pyrG (CTP synthase) in Haloferax volcanii [HVO_2624]

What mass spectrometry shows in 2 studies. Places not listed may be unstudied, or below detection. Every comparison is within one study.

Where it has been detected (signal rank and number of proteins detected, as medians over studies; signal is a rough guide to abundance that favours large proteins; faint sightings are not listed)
- cultured cells	no. 110 of 2200 (1 study)

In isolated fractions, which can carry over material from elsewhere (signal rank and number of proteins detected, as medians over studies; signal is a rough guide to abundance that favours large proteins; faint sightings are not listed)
- cultured cells, soluble fraction	no. 200 of 2200 (1 study)
- cultured cells, membranes	no. 360 of 2200 (1 study)